Sedoheptulose-17-bisphosphatase chloroplastic (ZEAMMB73_Zm00001d042840), Zea mays

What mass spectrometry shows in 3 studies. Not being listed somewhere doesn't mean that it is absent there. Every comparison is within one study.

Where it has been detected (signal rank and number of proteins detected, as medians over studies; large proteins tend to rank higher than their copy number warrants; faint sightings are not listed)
* leaf (Zea mays with Bipolaris maydis) [#120 of 680 (1 study)]
* leaf [#230 of 1700 (1 study)]

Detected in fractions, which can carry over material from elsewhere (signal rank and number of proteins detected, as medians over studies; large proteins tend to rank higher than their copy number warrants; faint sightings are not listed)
* leaf, depleted of abundant proteins [#59 of 2100 (1 study)]

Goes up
* water stress vs well-watered, in leaves of drought-sensitive popcorn inbred line L61 (Zea mays var. everta): 1.6x (n=3)

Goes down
* drought (10 days) vs well-watered, in inbred B73, in RuBisCO-depleted leaf extracts of maize inbred B73: 5.3x (n=3)